# Tbca (Tubulin-specific chaperone A) in Mus musculus (entries 1 to 196 of 392)

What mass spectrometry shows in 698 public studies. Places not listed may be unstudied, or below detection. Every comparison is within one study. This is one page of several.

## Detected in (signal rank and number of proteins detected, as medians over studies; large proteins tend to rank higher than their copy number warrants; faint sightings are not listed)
pancreatic cancer organoids | rank 65 of 5100 (1 study)
oocytes and preimplantation embryos | rank 59 of 2600 (1 study)
intestinal crypts | rank 170 of 4100 (1 study)
mast cells | rank 270 of 6600 (1 study)
late 2-cell embryo | rank 250 of 5200 (2 studies, 250 to 260)
late 1-cell embryo | rank 260 of 5200 (2 studies, 210 to 300)
MII oocytes | rank 300 of 5200 (3 studies, 200 to 570)
spermatocytes | rank 400 of 7000 (1 study)
C2C12 myoblasts | rank 200 of 1700 (1 study)
round spermatids | rank 380 of 6100 (2 studies, 320 to 440)
renal proximal tubule cells | rank 220 of 2000 (1 study)
MutuDC cells | rank 400 of 6400 (1 study)
RIL-175 cells | rank 220 of 1900 (1 study)
small cell lung cancer cells | rank 400 of 5700 (1 study)
pancreatic cancer cells | rank 480 of 7100 (1 study)
intestine | rank 510 of 7600 (3 studies, 200 to 850)
lens fiber cells | rank 280 of 2300 (1 study)
fetal liver HSPCs | rank 370 of 3800 (1 study)
BMA3.1A7 cells | rank 470 of 5500 (1 study)
full-grown oocytes | rank 360 of 3200 (2 studies, 270 to 440)
cultured microglia | rank 560 of 7000 (1 study)
morula | rank 340 of 2400 (4 studies, 210 to 390)
somites | rank 610 of 7500 (1 study)
posterior presomitic mesoderm | rank 620 of 7400 (1 study)
Hoxb8 progenitor cells | rank 500 of 4800 (1 study)
1-cell embryo | rank 320 of 2000 (2 studies, 270 to 380)
testis | rank 550 of 5500 (8 studies, middle half 440 to 720)
MPC3 cells | rank 370 of 2500 (1 study)
8-cell embryo | rank 320 of 1900 (4 studies, 310 to 600)
embryo | rank 550 of 5400 (2 studies, 320 to 790)
pancreatic epithelial cells | rank 550 of 5400 (1 study)
neuroblastoma tumor | rank 690 of 8200 (2 studies, 550 to 820)
anterior presomitic mesoderm | rank 660 of 7500 (1 study)
embryonic cerebral cortex | rank 600 of 6200 (2 studies, 560 to 640)
4-cell embryo | rank 320 of 1700 (4 studies, 250 to 440)
activated splenocytes | rank 550 of 5000 (1 study)
metaphase II oocytes | rank 320 of 1600 (1 study)
lens | rank 450 of 3100 (2 studies, 280 to 620)
Renca cells | rank 250 of 920 (1 study)
CGR8 cells | rank 640 of 6000 (1 study)
germinal vesicle oocytes | rank 510 of 3800 (2 studies, 290 to 740)
cardiac outflow tract | rank 660 of 6200 (1 study)
LM3 cells | rank 640 of 5800 (1 study)
alveolar macrophages | rank 540 of 4000 (1 study)
3T3-L1 adipocytes | rank 480 of 3000 (1 study)
stomach | rank 780 of 7700 (3 studies, 640 to 2000)
reticulocytes | rank 410 of 2000 (1 study)
Hepa 1-6 cells | rank 720 of 6100 (2 studies, 420 to 1000)
2-cell embryo | rank 400 of 1800 (2 studies, 310 to 490)
induced regulatory T cells | rank 570 of 3800 (1 study)
glomeruli | rank 930 of 9700 (1 study)
mini-oocytes | rank 750 of 6000 (1 study)
skin fibroblasts | rank 720 of 5400 (1 study)
visceral adipose tissue | rank 780 of 6300 (2 studies, 450 to 1100)
cortical cultures | rank 510 of 2700 (2 studies, 100 to 910)
peritoneal macrophages | rank 820 of 6800 (1 study)
Hoxb8-derived neutrophils | rank 630 of 3900 (1 study)
oocytes | rank 450 of 2000 (8 studies, middle half 270 to 740)
GT1-7 cells | rank 630 of 3700 (1 study)
pre-B cells | rank 580 of 3000 (2 studies, 290 to 860)
T cells | rank 750 of 5100 (4 studies, 650 to 1100)
immortalized bone marrow-derived macrophages | rank 710 of 4400 (5 studies, 320 to 1300)
gonadal white adipocytes | rank 930 of 7600 (1 study)
embryonic fibroblasts | rank 770 of 5300 (24 studies, middle half 590 to 1100)
leukemia stem cells | rank 830 of 6100 (2 studies, 550 to 1100)
lung fibroblasts | rank 910 of 7100 (1 study)
MC3T3 cells | rank 240 of 480 (1 study)
neural progenitor cells | rank 540 of 2400 (3 studies, 260 to 750)
subcutaneous adipose tissue | rank 890 of 6200 (2 studies, 590 to 1200)
Neuro-2a cells | rank 820 of 5200 (4 studies, 580 to 940)
thymus | rank 1000 of 7800 (3 studies, 600 to 1300)
Paneth cells (Mus musculus with Salmonella enterica) | rank 790 of 4600 (1 study)
pericytes | rank 830 of 5000 (1 study)
neocortex | rank 840 of 5100 (1 study)
kidney tubules | rank 930 of 6100 (2 studies, 690 to 1200)
blastocyst | rank 790 of 4300 (4 studies, 660 to 1600)
cardiac endothelial cells | rank 560 of 2100 (1 study)
RAW264.7 cells | rank 870 of 5100 (4 studies, 600 to 1200)
splenic red pulp macrophages | rank 980 of 6400 (1 study)
jejunum | rank 1000 of 6700 (2 studies, 700 to 1300)
skin | rank 920 of 5500 (2 studies, 580 to 1200)
CD4+ T cells | rank 970 of 6100 (9 studies, middle half 670 to 1300)
epididymal white adipose tissue | rank 860 of 4800 (5 studies, 530 to 1200)
cortical neurons (Mus musculus with West Nile virus) | rank 870 of 4800 (1 study)
NIH-3T3 cells | rank 850 of 4600 (8 studies, middle half 590 to 1500)
bone marrow-derived macrophages (Mus musculus with Mycobacterium avium) | rank 580 of 2100 (1 study)
AML12 cells | rank 810 of 4100 (3 studies, 800 to 920)
MEF cells | rank 910 of 5100 (1 study)
Paneth cells | rank 860 of 4600 (1 study)
granulosa cells | rank 730 of 3200 (1 study)
γδT17 cells | rank 1000 of 6100 (1 study)
ovary | rank 1100 of 6900 (2 studies, 340 to 1800)
BV-2 cells | rank 1000 of 6000 (5 studies, 260 to 2300)
E0771 cells | rank 1000 of 6000 (1 study)
heart left ventricle | rank 780 of 3500 (2 studies, 450 to 1100)
mIMCD-3 cells | rank 940 of 5100 (2 studies, 650 to 1200)
spleen | rank 1100 of 6300 (12 studies, middle half 780 to 1800)
marginal zone B cells | rank 940 of 4900 (1 study)
forepaw | rank 790 of 3500 (1 study)
splenic marginal zone B cells | rank 940 of 4900 (1 study)
right atrium | rank 1000 of 5500 (2 studies, 680 to 1300)
mammary tumor cells | rank 730 of 2800 (2 studies, 600 to 860)
osteoclasts | rank 810 of 3400 (1 study)
CD8+ T cells | rank 1100 of 6600 (13 studies, middle half 880 to 1700)
pluripotent stem cells | rank 1200 of 7000 (1 study)
peripheral nerve | rank 760 of 2900 (1 study)
bEnd.3 cells | rank 1000 of 5300 (2 studies, 870 to 1200)
head | rank 1100 of 5800 (1 study)
cortical neurons | rank 990 of 4900 (9 studies, middle half 560 to 1500)
lung neutrophils | rank 880 of 3800 (1 study)
microglia | rank 1100 of 6000 (9 studies, middle half 950 to 1400)
pancreatic islets | rank 1100 of 5900 (5 studies, 740 to 3700)
dentate gyrus granule cell layer | rank 890 of 3700 (1 study)
activated B cells | rank 1300 of 7800 (2 studies, 1200 to 1400)
macrophages | rank 1100 of 5500 (2 studies, 430 to 1700)
activated T cells | rank 690 of 2300 (1 study)
blood basophils | rank 890 of 3700 (1 study)
bone marrow neutrophils | rank 900 of 3700 (2 studies, 560 to 1200)
Th2 cells | rank 1300 of 7200 (2 studies, 320 to 2200)
pancreas | rank 1200 of 7000 (3 studies, 620 to 1400)
inhibitory forebrain neurons | rank 920 of 3800 (1 study)
left atrium | rank 1100 of 5300 (2 studies, 680 to 1500)
preMegE bone marrow progenitors | rank 990 of 4200 (1 study)
calvarial osteoblasts | rank 1100 of 4800 (1 study)
synovial fluid | rank 680 of 2000 (1 study)
preCFU-E bone marrow progenitors | rank 1000 of 4400 (1 study)
sciatic nerve | rank 1200 of 6400 (5 studies, 730 to 2000)
J774A.1 cells | rank 1200 of 5900 (1 study)
tenocytes | rank 1200 of 6200 (1 study)
femur | rank 1200 of 6200 (1 study)
LSK hematopoietic stem and progenitor cells | rank 610 of 1500 (1 study)
cortical projection neurons | rank 600 of 1400 (1 study)
cortical cultures (Mus musculus with Human alphaherpesvirus 1) | rank 1000 of 4100 (1 study)
B16 cells | rank 1200 of 5600 (1 study)
aorta | rank 850 of 2800 (6 studies, 620 to 1900)
spermatogonia | rank 1300 of 5900 (2 studies, 1200 to 1300)
blood progenitor cells | rank 1500 of 8300 (1 study)
right ventricle | rank 1100 of 4900 (3 studies, 690 to 1200)
cytotoxic T cells | rank 1300 of 6600 (5 studies, 960 to 1500)
embryonic stem cells | rank 1200 of 5000 (24 studies, middle half 1000 to 1400)
neural stem cells | rank 1000 of 4000 (3 studies, 250 to 1200)
prostate | rank 920 of 3100 (2 studies, 680 to 1100)
left ventricle | rank 1200 of 4800 (5 studies, 540 to 1800)
saliva | rank 870 of 2700 (1 study)
cochlea | rank 600 of 1300 (1 study)
muscle stem cells | rank 1300 of 5900 (2 studies, 1000 to 1600)
primary hepatocytes | rank 1200 of 4900 (2 studies, 620 to 1800)
hippocampal CA pyramidal cell layer | rank 1000 of 3800 (1 study)
bone marrow-derived macrophages | rank 1200 of 5100 (11 studies, middle half 620 to 1600)
hematopoietic progenitor cells | rank 1400 of 6600 (1 study)
reprogrammed hepatocytes | rank 1100 of 3800 (1 study)
cortex | rank 1100 of 4200 (3 studies, 730 to 1500)
blood plasma | rank 850 of 2400 (1 study)
bone marrow-derived dendritic cells (Mus musculus with Murine coronavirus) | rank 870 of 2600 (1 study)
Hoxb8-derived macrophages | rank 1100 of 4300 (1 study)
spleen B cells | rank 1300 of 5900 (2 studies, 1200 to 1400)
lung | rank 1300 of 5400 (20 studies, middle half 820 to 1900)
Ba/F3 cells | rank 1200 of 4900 (3 studies, 1100 to 1400)
lung tumor | rank 1200 of 5000 (2 studies, 1100 to 1300)
hypothalamus | rank 1400 of 6000 (7 studies, 530 to 2500)
dorsal root ganglion | rank 1600 of 7900 (3 studies, 1100 to 2800)
spinal cord stem cell cultures | rank 1200 of 4900 (1 study)
spinal cord | rank 1000 of 3400 (4 studies, 690 to 1900)
intestinal epithelial cells | rank 1500 of 7300 (1 study)
peritoneal exudate cells | rank 1200 of 4700 (1 study)
spleen T cells | rank 1000 of 3300 (1 study)
Hoxb8-FL cells | rank 920 of 2600 (1 study)
liver | rank 1300 of 4800 (81 studies, middle half 920 to 1700)
brown adipose tissue | rank 1200 of 4600 (9 studies, middle half 1000 to 1700)
preosteoclasts | rank 1400 of 5600 (1 study)
MH22a cells | rank 1500 of 6300 (1 study)
astrocytes | rank 1500 of 6200 (1 study)
midbrain | rank 1300 of 5100 (1 study)
adipose tissue | rank 1500 of 6500 (1 study)
LLC cells | rank 1400 of 5500 (1 study)
cortico-hippocampal neurons | rank 1200 of 3800 (1 study)
RAW264.7 cells (Mus musculus with Streptococcus suis) | rank 1000 of 2800 (1 study)
kidney | rank 1400 of 5500 (18 studies, middle half 1300 to 1700)
primary myoblasts | rank 1400 of 5000 (2 studies, 780 to 2000)
pelvis | rank 1500 of 6100 (1 study)
pancreatic beta cells | rank 1000 of 2700 (2 studies, 270 to 1800)
spinal cord neural stem cells | rank 1500 of 5400 (1 study)
fibroblasts | rank 1600 of 6400 (2 studies, 1300 to 1900)
CT26 cells | rank 920 of 2100 (1 study)
NSC-34 cells | rank 1600 of 6300 (1 study)
large intestine | rank 1700 of 7300 (1 study)
cerebrospinal fluid | rank 1000 of 2500 (2 studies, 840 to 1200)
striatum | rank 1400 of 5100 (9 studies, middle half 1400 to 2500)
bone marrow-derived dendritic cells | rank 1100 of 2900 (2 studies, 920 to 1300)
aortic arch | rank 900 of 1900 (2 studies, 780 to 1000)
intestinal organoids | rank 1400 of 4600 (3 studies, 960 to 1900)
B cells | rank 1600 of 6000 (3 studies, 420 to 3600)
bone marrow | rank 1400 of 4400 (4 studies, 970 to 2900)
thalamus | rank 1900 of 8800 (1 study)
colonic mucus | rank 800 of 1500 (1 study)
lymph node T cells | rank 1700 of 7000 (1 study)